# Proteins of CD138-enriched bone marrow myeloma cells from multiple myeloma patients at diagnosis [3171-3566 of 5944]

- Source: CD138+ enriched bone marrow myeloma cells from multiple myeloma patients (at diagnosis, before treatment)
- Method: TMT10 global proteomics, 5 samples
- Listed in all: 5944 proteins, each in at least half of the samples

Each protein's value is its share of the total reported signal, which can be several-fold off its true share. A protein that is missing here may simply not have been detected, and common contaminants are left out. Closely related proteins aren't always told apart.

MAEA (E3 ubiquitin-protein transferase MAEA): 64 ppm; TPRKB (EKC/KEOPS complex subunit TPRKB): 64 ppm; KCTD12 (BTB/POZ domain-containing protein KCTD12): 64 ppm; RXRA/RXRG (Retinoic acid receptor RXR-alpha): 64 ppm; BRD2 (Bromodomain-containing protein 2): 64 ppm; CYLD (Ubiquitin carboxyl-terminal hydrolase CYLD): 64 ppm; RNF31 (E3 ubiquitin-protein ligase RNF31): 64 ppm; CMTR1 (Cap-specific mRNA (nucleoside-2'-O-)-methyltransferase 1): 64 ppm; MRPL2 (Large ribosomal subunit protein uL2m): 64 ppm; PRF1 (Perforin-1): 63 ppm; TBL3 (Transducin beta-like protein 3): 63 ppm; CAMK1D/CAMK1 (Calcium/calmodulin-dependent protein kinase type 1D): 63 ppm; SMIM20 (Small integral membrane protein 20): 63 ppm; PHAX (Phosphorylated adapter RNA export protein): 63 ppm; CPPED1 (Serine/threonine-protein phosphatase CPPED1): 63 ppm; RFC3 (Replication factor C subunit 3): 63 ppm; SLC25A19 (Mitochondrial thiamine pyrophosphate carrier): 63 ppm; EDEM2 (ER degradation-enhancing alpha-mannosidase-like protein 2): 63 ppm; MRPL4 (Large ribosomal subunit protein uL4m): 63 ppm; NOB1 (RNA-binding protein NOB1): 63 ppm; UBXN7 (UBX domain-containing protein 7): 63 ppm; SMARCD1 (SWI/SNF-related matrix-associated actin-dependent regulator of chromatin subfamily D member 1): 63 ppm; MSH3 (DNA mismatch repair protein Msh3): 63 ppm; SETD3 (Actin-histidine N-methyltransferase): 63 ppm.
NARS2 (Asparaginyl-tRNA synthetase): 63 ppm; TANK (TRAF family member-associated NF-kappa-B activator): 63 ppm; ATP6V1F (V-type proton ATPase subunit F): 63 ppm; HECTD3 (E3 ubiquitin-protein ligase HECTD3): 63 ppm; TOMM34 (Mitochondrial import receptor subunit TOM34): 63 ppm; SPATS2L (SPATS2-like protein): 63 ppm; ELOC (Elongin-C): 63 ppm; AP1G2 (AP-1 complex subunit gamma-like 2): 63 ppm; BBX (HMG box transcription factor BBX): 62 ppm; STXBP6 (Syntaxin-binding protein 6): 62 ppm; QTRT1 (Queuine tRNA-ribosyltransferase catalytic subunit 1): 62 ppm; SMPD4 (Sphingomyelin phosphodiesterase 4): 62 ppm; VAMP8 (Vesicle-associated membrane protein 8): 62 ppm; HMGA1 (High mobility group protein HMG-I/HMG-Y): 62 ppm; ZNF687/ZNF532 (Zinc finger protein 687): 62 ppm; SUN2 (SUN domain-containing protein 2): 62 ppm; POLR3E (DNA-directed RNA polymerase III subunit RPC5): 62 ppm; ARHGAP17 (Rho GTPase-activating protein 17): 62 ppm; ACAA1 (3-ketoacyl-CoA thiolase, peroxisomal): 62 ppm; EPM2AIP1 (EPM2A-interacting protein 1): 62 ppm; KLC4/KLC3 (Kinesin light chain 4): 62 ppm; UBL5 (Ubiquitin-like protein 5): 62 ppm; HINT3 (Adenosine 5'-monophosphoramidase HINT3): 62 ppm; TMED7/TICAM2 (Transmembrane emp24 domain-containing protein 7): 62 ppm.
DMXL1 (DmX-like protein 1): 62 ppm; SFXN2 (Sideroflexin-2): 62 ppm; RPTOR (Regulatory-associated protein of mTOR): 62 ppm; OCIAD2 (OCIA domain-containing protein 2): 62 ppm; POLR2G (DNA-directed RNA polymerase II subunit RPB7): 62 ppm; DEPTOR (DEP domain-containing mTOR-interacting protein): 62 ppm; DNMBP (Dynamin-binding protein): 62 ppm; UBE4A (Ubiquitin conjugation factor E4 A): 62 ppm; UBIAD1 (UbiA prenyltransferase domain-containing protein 1): 62 ppm; METTL13 (eEF1A lysine and N-terminal methyltransferase): 62 ppm; BLOC1S5 (Biogenesis of lysosome-related organelles complex 1 subunit 5): 61 ppm; H1-2 (Histone H1.2): 61 ppm; HIP1 (Huntingtin-interacting protein 1): 61 ppm; WASHC4 (WASH complex subunit 4): 61 ppm; EIF3K (Eukaryotic translation initiation factor 3 subunit K): 61 ppm; CIAO3 (Cytosolic iron-sulfur assembly component 3): 61 ppm; VTA1 (Vacuolar protein sorting-associated protein VTA1 homolog): 61 ppm; USP4 (Ubiquitin carboxyl-terminal hydrolase 4): 61 ppm; GP5 (Platelet glycoprotein V): 61 ppm; CNOT10 (CCR4-NOT transcription complex subunit 10): 61 ppm; YIPF4 (Protein YIPF4): 61 ppm; PPP6R2 (Serine/threonine-protein phosphatase 6 regulatory subunit 2): 61 ppm; CEPT1 (Choline/ethanolaminephosphotransferase 1): 61 ppm; APOC1 (Apolipoprotein C-I): 61 ppm.
C5orf24 (UPF0461 protein C5orf24): 61 ppm; LNPEP (Leucyl-cystinyl aminopeptidase): 61 ppm; GNPAT (Dihydroxyacetone phosphate acyltransferase): 61 ppm; ZMYM2 (Zinc finger MYM-type protein 2): 61 ppm; THEMIS2 (Protein THEMIS2): 61 ppm; RTCA (RNA 3'-terminal phosphate cyclase): 61 ppm; CDK7 (Cyclin-dependent kinase 7): 61 ppm; GPATCH4 (G patch domain-containing protein 4): 61 ppm; RPRD1A (Regulation of nuclear pre-mRNA domain-containing protein 1A): 61 ppm; MB21D2 (Nucleotidyltransferase MB21D2): 61 ppm; ECI1 (Enoyl-CoA delta isomerase 1, mitochondrial): 61 ppm; MOB3A/MOB3B (MOB kinase activator 3A): 61 ppm; NUDT12 (NAD-capped RNA hydrolase NUDT12): 61 ppm; LCP2 (Lymphocyte cytosolic protein 2): 61 ppm; SYVN1 (E3 ubiquitin-protein ligase synoviolin): 61 ppm; SSR3 (Translocon-associated protein subunit gamma): 61 ppm; EIF2D (Eukaryotic translation initiation factor 2D): 61 ppm; DHX57 (Putative ATP-dependent RNA helicase DHX57): 61 ppm; PHF14 (PHD finger protein 14): 61 ppm; RPRD1B (Regulation of nuclear pre-mRNA domain-containing protein 1B): 61 ppm; SEPTIN5 (Septin-5): 61 ppm; TPSAB1/TPSB2 (Tryptase alpha/beta-1): 60 ppm; PAF1 (RNA polymerase II-associated factor 1 homolog): 60 ppm; WBP2 (WW domain-binding protein 2): 60 ppm.
SUGP1 (SURP and G-patch domain-containing protein 1): 60 ppm; ABHD16A (Phosphatidylserine lipase ABHD16A): 60 ppm; AGPAT5 (1-acyl-sn-glycerol-3-phosphate acyltransferase epsilon): 60 ppm; CCDC88C (Protein Daple): 60 ppm; BMP2K (BMP-2-inducible protein kinase): 60 ppm; SIPA1 (Signal-induced proliferation-associated protein 1): 60 ppm; DUSP3 (Dual specificity protein phosphatase 3): 60 ppm; NPM3 (Nucleoplasmin-3): 60 ppm; QSOX2 (Sulfhydryl oxidase 2): 60 ppm; ODR4 (Protein odr-4 homolog): 60 ppm; LAMTOR2 (Ragulator complex protein LAMTOR2): 60 ppm; OSBPL11 (Oxysterol-binding protein-related protein 11): 60 ppm; MACROD1 (ADP-ribose glycohydrolase MACROD1): 60 ppm; RFX5 (DNA-binding protein RFX5): 60 ppm; CHMP1A (Charged multivesicular body protein 1a): 60 ppm; NIP7 (60S ribosome subunit biogenesis protein NIP7 homolog): 60 ppm; HS2ST1 (Heparan sulfate 2-O-sulfotransferase 1): 60 ppm; CCNK (Cyclin-K): 60 ppm; EXOSC8 (Exosome complex component RRP43): 60 ppm; ARID3B (AT-rich interactive domain-containing protein 3B): 60 ppm; FBXO4 (F-box only protein 4): 59 ppm; TRMT2A (tRNA (uracil-5-)-methyltransferase homolog A): 59 ppm; TNPO2 (Transportin-2): 59 ppm; CIP2A (Protein CIP2A): 59 ppm.
CALCOCO1 (Calcium-binding and coiled-coil domain-containing protein 1): 59 ppm; ARSA (Arylsulfatase A): 59 ppm; FAM32A (Protein FAM32A): 59 ppm; BID (BH3-interacting domain death agonist): 59 ppm; EIF3M (Eukaryotic translation initiation factor 3 subunit M): 59 ppm; KRR1 (KRR1 small subunit processome component homolog): 59 ppm; HERC4 (Probable E3 ubiquitin-protein ligase HERC4): 59 ppm; CC2D1B (Coiled-coil and C2 domain-containing protein 1B): 59 ppm; ATP2B1 (Plasma membrane calcium-transporting ATPase 1): 59 ppm; SNAP23 (Synaptosomal-associated protein 23): 59 ppm; SP3 (Transcription factor Sp3): 59 ppm; BYSL (Bystin): 59 ppm; NCAPH (Condensin complex subunit 2): 59 ppm; HSF1 (Heat shock factor protein 1): 59 ppm; PLPBP (Pyridoxal phosphate homeostasis protein): 59 ppm; DUS3L (tRNA-dihydrouridine(47) synthase [NAD(P)(+)]-like): 59 ppm; MPRIP (Myosin phosphatase Rho-interacting protein): 59 ppm; PAK1IP1 (p21-activated protein kinase-interacting protein 1): 59 ppm; ELMO2 (Engulfment and cell motility protein 2): 59 ppm; PISD (Phosphatidylserine decarboxylase proenzyme, mitochondrial): 59 ppm; PAK1 (Serine/threonine-protein kinase PAK 1): 59 ppm; GNG5 (Guanine nucleotide-binding protein G(I)/G(S)/G(O) subunit gamma-5): 59 ppm; PSMD10 (26S proteasome non-ATPase regulatory subunit 10): 58 ppm; FCGR3B/FCGR3A (Low affinity immunoglobulin gamma Fc region receptor III-B): 58 ppm.
PNO1 (RNA-binding protein PNO1): 58 ppm; NUDCD2 (NudC domain-containing protein 2): 58 ppm; RNF114 (E3 ubiquitin-protein ligase RNF114): 58 ppm; NDUFB11 (NADH dehydrogenase [ubiquinone] 1 beta subcomplex subunit 11, mitochondrial): 58 ppm; GNL2 (Nucleolar GTP-binding protein 2): 58 ppm; TP53RK (EKC/KEOPS complex subunit TP53RK): 58 ppm; CCDC12 (Coiled-coil domain-containing protein 12): 58 ppm; URB2 (Unhealthy ribosome biogenesis protein 2 homolog): 58 ppm; KIF3B/KIF3C (Kinesin-like protein KIF3B): 58 ppm; IKBIP (Inhibitor of nuclear factor kappa-B kinase-interacting protein): 58 ppm; UVRAG (UV radiation resistance-associated gene protein): 58 ppm; FASTKD5 (FAST kinase domain-containing protein 5, mitochondrial): 58 ppm; IGHG2 (Immunoglobulin heavy constant gamma 2): 58 ppm; NAT1 (Arylamine N-acetyltransferase 1): 58 ppm; RIPOR1 (Rho family-interacting cell polarization regulator 1): 58 ppm; PSMG1 (Proteasome assembly chaperone 1): 58 ppm; VTI1B (Vesicle transport through interaction with t-SNAREs homolog 1B): 58 ppm; SLC33A1 (Acetyl-coenzyme A transporter 1): 58 ppm; PUS7 (Pseudouridylate synthase 7 homolog): 58 ppm; TRIM58 (E3 ubiquitin-protein ligase TRIM58): 58 ppm; GLIPR2 (Golgi-associated plant pathogenesis-related protein 1): 58 ppm; SHARPIN (Sharpin): 58 ppm; PPP1CB (Serine/threonine-protein phosphatase PP1-beta catalytic subunit): 58 ppm; TRIM47 (E3 ubiquitin-protein ligase TRIM47): 58 ppm.
CBL/CBLB (E3 ubiquitin-protein ligase CBL): 57 ppm; PIN4 (Peptidyl-prolyl cis-trans isomerase NIMA-interacting 4): 57 ppm; LDAH (Lipid droplet-associated hydrolase): 57 ppm; SMTN (Smoothelin): 57 ppm; MAP4K1 (Mitogen-activated protein kinase kinase kinase kinase 1): 57 ppm; SBNO1/SBNO2 (Protein strawberry notch homolog 1): 57 ppm; TIFA (TRAF-interacting protein with FHA domain-containing protein A): 57 ppm; POLR1D (DNA-directed RNA polymerases I and III subunit RPAC2): 57 ppm; DFFA (DNA fragmentation factor subunit alpha): 57 ppm; DDA1 (DET1- and DDB1-associated protein 1): 57 ppm; HLTF (Helicase-like transcription factor): 57 ppm; PTRHD1 (Putative peptidyl-tRNA hydrolase PTRHD1): 57 ppm; PADI2 (Protein-arginine deiminase type-2): 57 ppm; MAP7 (Ensconsin): 57 ppm; PARP4 (Protein mono-ADP-ribosyltransferase PARP4): 57 ppm; ZNF512B (Zinc finger protein 512B): 57 ppm; MRPL21 (Large ribosomal subunit protein bL21m): 57 ppm; COX20 (Cytochrome c oxidase assembly protein COX20, mitochondrial): 57 ppm; TCF25 (Ribosome quality control complex subunit TCF25): 57 ppm; DNAAF5 (Dynein axonemal assembly factor 5): 57 ppm; CLU (Clusterin): 57 ppm; UBE2E2/UBE2E1 (Ubiquitin-conjugating enzyme E2 E2): 57 ppm; MPHOSPH10 (U3 small nucleolar ribonucleoprotein protein MPP10): 57 ppm; CYP20A1 (Cytochrome P450 20A1): 57 ppm.
MTX2 (Metaxin-2): 57 ppm; GPATCH8 (G patch domain-containing protein 8): 57 ppm; RLIG1 (RNA ligase 1): 57 ppm; TLK2 (Serine/threonine-protein kinase tousled-like 2): 57 ppm; CEACAM8/CEACAM1 (Cell adhesion molecule CEACAM8): 57 ppm; THEM4 (Acyl-coenzyme A thioesterase THEM4): 57 ppm; PDK2 ([Pyruvate dehydrogenase (acetyl-transferring)] kinase isozyme 2, mitochondrial): 57 ppm; BCL2L1 (Bcl-2-like protein 1): 57 ppm; COPS7A (COP9 signalosome complex subunit 7a): 56 ppm; MTIF3 (Translation initiation factor IF-3, mitochondrial): 56 ppm; ECD (Protein ecdysoneless homolog): 56 ppm; ARL8B (ADP-ribosylation factor-like protein 8B): 56 ppm; RBM19 (Probable RNA-binding protein 19): 56 ppm; NIFK (MKI67 FHA domain-interacting nucleolar phosphoprotein): 56 ppm; MFF (Mitochondrial fission factor): 56 ppm; STAP1 (Signal-transducing adaptor protein 1): 56 ppm; WDFY1 (WD repeat and FYVE domain-containing protein 1): 56 ppm; GUSB (Beta-glucuronidase): 56 ppm; ATG2B (Autophagy-related protein 2 homolog B): 56 ppm; CRACR2A (EF-hand calcium-binding domain-containing protein 4B): 56 ppm; ZMAT2 (Zinc finger matrin-type protein 2): 56 ppm; MTARC1/MTARC2 (Mitochondrial amidoxime-reducing component 1): 56 ppm; IPO11 (Importin-11): 56 ppm; SRGAP2/SRGAP2B/SRGAP2C (SLIT-ROBO Rho GTPase-activating protein 2): 56 ppm.
ACTR10 (Actin-related protein 10): 56 ppm; MTA1 (Metastasis-associated protein MTA1): 56 ppm; FGD4 (FYVE, RhoGEF and PH domain-containing protein 4): 56 ppm; BUD31 (Protein BUD31 homolog): 56 ppm; FAM91A1 (Protein FAM91A1): 56 ppm; METTL17 (Ribosome assembly protein METTL17, mitochondrial): 56 ppm; RSRC1 (Serine/Arginine-related protein 53): 56 ppm; TDRD3 (Tudor domain-containing protein 3): 56 ppm; VPS33B (Vacuolar protein sorting-associated protein 33B): 56 ppm; HSPA14 (Heat shock 70 kDa protein 14): 56 ppm; TDP1 (Tyrosyl-DNA phosphodiesterase 1): 56 ppm; MTM1 (Myotubularin): 56 ppm; ELP3 (Elongator complex protein 3): 56 ppm; NISCH (Nischarin): 56 ppm; MTMR1 (Phosphatidylinositol-3-phosphate phosphatase MTMR1): 56 ppm; CHMP5 (Charged multivesicular body protein 5): 56 ppm; ERH (Enhancer of rudimentary homolog): 56 ppm; ELMOD2 (ELMO domain-containing protein 2): 56 ppm; DHFR/DHFR2 (Dihydrofolate reductase): 56 ppm; NRF1 (Nuclear respiratory factor 1): 56 ppm; OLFM4 (Olfactomedin-4): 55 ppm; WDHD1 (WD repeat and HMG-box DNA-binding protein 1): 55 ppm; EXD2 (Exonuclease 3'-5' domain-containing protein 2): 55 ppm; PPP1R8 (Nuclear inhibitor of protein phosphatase 1): 55 ppm.
CWC15 (Spliceosome-associated protein CWC15 homolog): 55 ppm; GIMAP8 (GTPase IMAP family member 8): 55 ppm; TRUB1 (Pseudouridylate synthase TRUB1): 55 ppm; SIRPA/SIRPB1/SIRPG (Tyrosine-protein phosphatase non-receptor type substrate 1): 55 ppm; GAS2 (Growth arrest-specific protein 2): 55 ppm; EXOSC1 (Exosome complex component CSL4): 55 ppm; ERBIN (Erbin): 55 ppm; LSM7/CASKIN2 (U6 snRNA-associated Sm-like protein LSm7): 55 ppm; MAP3K5/MAP3K13/MAP3K6/… (Mitogen-activated protein kinase kinase kinase 5): 55 ppm; HTT (Huntingtin): 55 ppm; EEF1E1 (Eukaryotic translation elongation factor 1 epsilon-1): 55 ppm; PHF10 (PHD finger protein 10): 55 ppm; AKR1C3/AKR1C1/AKR1C2/… (Aldo-keto reductase family 1 member C3): 55 ppm; DPH5 (Diphthine methyl ester synthase): 55 ppm; HMOX1 (Heme oxygenase 1): 55 ppm; SEPHS1 (Selenide, water dikinase 1): 55 ppm; SYNJ2BP (Synaptojanin-2-binding protein): 55 ppm; STBD1 (Starch-binding domain-containing protein 1): 55 ppm; ADI1 (Acireductone dioxygenase): 55 ppm; UBE3C (Ubiquitin-protein ligase E3C): 55 ppm; PEX11B (Peroxisomal membrane protein 11B): 55 ppm; PPP4R1 (Serine/threonine-protein phosphatase 4 regulatory subunit 1): 55 ppm; ARFIP2 (Arfaptin-2): 55 ppm; CSTF2T (Cleavage stimulation factor subunit 2 tau variant): 55 ppm.
USP10 (Ubiquitin carboxyl-terminal hydrolase 10): 54 ppm; PLG/PLGLB1 (Plasminogen): 54 ppm; ARL6IP4 (ADP-ribosylation factor-like protein 6-interacting protein 4): 54 ppm; ERLIN1/ERLIN2 (Erlin-1): 54 ppm; THNSL1 (Threonine synthase-like 1): 54 ppm; PREPL (Prolyl endopeptidase-like): 54 ppm; CCNT2 (Cyclin-T2): 54 ppm; MINPP1 (Multiple inositol polyphosphate phosphatase 1): 54 ppm; SYNM (Synemin): 54 ppm; MAPK8 (Mitogen-activated protein kinase 8): 54 ppm; CHMP2B/CORO2A (Charged multivesicular body protein 2b): 54 ppm; GPAA1 (GPI-anchor transamidase component GPAA1): 54 ppm; DDX28 (Probable ATP-dependent RNA helicase DDX28): 54 ppm; DHPS (Deoxyhypusine synthase): 54 ppm; GTF2E2 (Transcription initiation factor IIE subunit beta): 54 ppm; CEP170/CEP170P1 (Centrosomal protein of 170 kDa): 54 ppm; CDKAL1 (Threonylcarbamoyladenosine tRNA methylthiotransferase): 54 ppm; SLX9 (Ribosome biogenesis protein SLX9 homolog): 54 ppm; RPE/RPEL1 (Ribulose-phosphate 3-epimerase): 54 ppm; SQSTM1 (Sequestosome-1): 54 ppm; KIF11 (Kinesin-like protein KIF11): 54 ppm; ACSL5 (Long-chain-fatty-acid--CoA ligase 5): 54 ppm; RPL22L1 (Ribosomal protein eL22-like): 54 ppm; MYO1E (Unconventional myosin-Ie): 54 ppm.
GPX7 (Glutathione peroxidase 7): 54 ppm; TBCC (Tubulin-specific chaperone C): 54 ppm; MPI (Mannose-6-phosphate isomerase): 54 ppm; PRKRA (Interferon-inducible double-stranded RNA-dependent protein kinase activator A): 54 ppm; ARFGAP1 (ADP-ribosylation factor GTPase-activating protein 1): 54 ppm; PIGS (GPI-anchor transamidase component PIGS): 54 ppm; HBA2: 54 ppm; SLC25A12 (Electrogenic aspartate/glutamate antiporter SLC25A12, mitochondrial): 54 ppm; NUDCD3 (NudC domain-containing protein 3): 54 ppm; DIAPH2 (Protein diaphanous homolog 2): 54 ppm; DBN1 (Drebrin): 54 ppm; SUMO2 (Small ubiquitin-related modifier 2): 54 ppm; WDR59 (GATOR2 complex protein WDR59): 54 ppm; RRP8 (Ribosomal RNA-processing protein 8): 53 ppm; GAR1 (H/ACA ribonucleoprotein complex subunit 1): 53 ppm; SGK3 (Serine/threonine-protein kinase Sgk3): 53 ppm; AASDHPPT (L-aminoadipate-semialdehyde dehydrogenase-phosphopantetheinyl transferase): 53 ppm; MTR (Methionine synthase): 53 ppm; PIP4K2B (Phosphatidylinositol 5-phosphate 4-kinase type-2 beta): 53 ppm; SMG9 (Nonsense-mediated mRNA decay factor SMG9): 53 ppm; APOA4 (Apolipoprotein A-IV): 53 ppm; LIPA (Lysosomal acid lipase/cholesteryl ester hydrolase): 53 ppm; RRM2B (Ribonucleoside-diphosphate reductase subunit M2 B): 53 ppm; RPF2 (Ribosome production factor 2 homolog): 53 ppm.
CHEK2 (Serine/threonine-protein kinase Chk2): 53 ppm; RPL37A/RPL37AP8 (Large ribosomal subunit protein eL43): 53 ppm; PHF1 (PHD finger protein 1): 53 ppm; PPP3CB (Serine/threonine-protein phosphatase 2B catalytic subunit beta isoform): 53 ppm; ISCA1 (Iron-sulfur cluster assembly 1 homolog, mitochondrial): 53 ppm; ZDHHC13/ZDHHC17 (Palmitoyltransferase ZDHHC13): 53 ppm; SREK1 (Splicing regulatory glutamine/lysine-rich protein 1): 53 ppm; SAR1B (Small COPII coat GTPase SAR1B): 53 ppm; UBA52 (Ubiquitin-ribosomal protein eL40 fusion protein): 53 ppm; TLR2 (Toll-like receptor 2): 53 ppm; RNASEH2C (Ribonuclease H2 subunit C): 53 ppm; USP11 (Ubiquitin carboxyl-terminal hydrolase 11): 53 ppm; COIL (Coilin): 53 ppm; CYRIA (CYFIP-related Rac1 interactor A): 53 ppm; SLC35B2 (Adenosine 3'-phospho 5'-phosphosulfate transporter 1): 53 ppm; PALS2 (Protein PALS2): 53 ppm; MRPL16 (Large ribosomal subunit protein uL16m): 53 ppm; BECN1 (Beclin-1): 53 ppm; IMP4 (U3 small nucleolar ribonucleoprotein protein IMP4): 53 ppm; KYAT3 (Kynurenine--oxoglutarate transaminase 3): 52 ppm; UBE2L3/UBE2L5 (Ubiquitin-conjugating enzyme E2 L3): 52 ppm; VPS8 (Vacuolar protein sorting-associated protein 8 homolog): 52 ppm; DHX37 (Probable ATP-dependent RNA helicase DHX37): 52 ppm; FNTA (Protein farnesyltransferase/geranylgeranyltransferase type-1 subunit alpha): 52 ppm.
RRAS2/RRAS (Ras-related protein R-Ras2): 52 ppm; MED1 (Mediator of RNA polymerase II transcription subunit 1): 52 ppm; UNK (RING finger protein unkempt homolog): 52 ppm; SASH3 (SAM and SH3 domain-containing protein 3): 52 ppm; MCTP2 (Multiple C2 and transmembrane domain-containing protein 2): 52 ppm; DENND4B (DENN domain-containing protein 4B): 52 ppm; MYL9 (Myosin regulatory light polypeptide 9): 52 ppm; MGAT2 (Alpha-1,6-mannosyl-glycoprotein 2-beta-N-acetylglucosaminyltransferase): 52 ppm; LSM3 (U6 snRNA-associated Sm-like protein LSm3): 52 ppm; GTPBP10 (GTP-binding protein 10): 52 ppm; MIDEAS (Mitotic deacetylase-associated SANT domain protein): 52 ppm; ZNF330 (Zinc finger protein 330): 52 ppm; OTUD4 (OTU domain-containing protein 4): 52 ppm; RPP25 (Ribonuclease P protein subunit p25): 52 ppm; SCAMP2 (Secretory carrier-associated membrane protein 2): 52 ppm; NEDD1 (Protein NEDD1): 52 ppm; UBAP2 (Ubiquitin-associated protein 2): 52 ppm; PRKCA/PRKCG (Protein kinase C alpha type): 52 ppm; MED16 (Mediator of RNA polymerase II transcription subunit 16): 52 ppm; WDR81 (WD repeat-containing protein 81): 52 ppm; AQR (RNA helicase aquarius): 52 ppm; DDX10 (Probable ATP-dependent RNA helicase DDX10): 52 ppm; SORD (Sorbitol dehydrogenase): 52 ppm; TRAPPC9 (Trafficking protein particle complex subunit 9): 52 ppm.
MACO1 (Macoilin): 52 ppm; BCKDK (Branched-chain alpha-ketoacid dehydrogenase kinase): 52 ppm; NDUFB2 (NADH dehydrogenase [ubiquinone] 1 beta subcomplex subunit 2, mitochondrial): 52 ppm; NUP58 (Nucleoporin p58/p45): 51 ppm; HNRNPLL (Heterogeneous nuclear ribonucleoprotein L-like): 51 ppm; MTFR1L (Mitochondrial fission regulator 1-like): 51 ppm; FKBP11 (Peptidyl-prolyl cis-trans isomerase FKBP11): 51 ppm; ABHD12 (Lysophosphatidylserine lipase ABHD12): 51 ppm; FIP1L1 (Pre-mRNA 3'-end-processing factor FIP1): 51 ppm; DAPK1 (Death-associated protein kinase 1): 51 ppm; PPP4R2 (Serine/threonine-protein phosphatase 4 regulatory subunit 2): 51 ppm; GTF3C2 (General transcription factor 3C polypeptide 2): 51 ppm; VIRMA (Protein virilizer homolog): 51 ppm; CES1/CES1P1 (Liver carboxylesterase 1): 51 ppm; LRRC8D (Volume-regulated anion channel subunit LRRC8D): 51 ppm; RGS14 (Regulator of G-protein signaling 14): 51 ppm; CCNT1 (Cyclin-T1): 51 ppm; MRPL44 (Large ribosomal subunit protein mL44): 51 ppm; ACTG1 (Actin, cytoplasmic 2): 51 ppm; FHOD1 (FH1/FH2 domain-containing protein 1): 51 ppm; DENND4C (DENN domain-containing protein 4C): 51 ppm; EXOSC9 (Exosome complex component RRP45): 51 ppm; CSNK1A1 (Casein kinase I isoform alpha): 51 ppm; LYN (Tyrosine-protein kinase Lyn): 51 ppm.
MCMBP (Mini-chromosome maintenance complex-binding protein): 51 ppm; HERC2 (E3 ubiquitin-protein ligase HERC2): 51 ppm; SCO2 (Protein SCO2 homolog, mitochondrial): 51 ppm; IPO8 (Importin-8): 51 ppm; POLDIP2 (Polymerase delta-interacting protein 2): 51 ppm; SLU7 (Pre-mRNA-splicing factor SLU7): 51 ppm; TOMM6 (Mitochondrial import receptor subunit TOM6 homolog): 51 ppm; ATRAID (All-trans retinoic acid-induced differentiation factor): 51 ppm; SLC7A1 (High affinity cationic amino acid transporter 1): 51 ppm; LPXN (Leupaxin): 51 ppm; NUDT9 (ADP-ribose pyrophosphatase, mitochondrial): 51 ppm; RINT1 (RAD50-interacting protein 1): 51 ppm.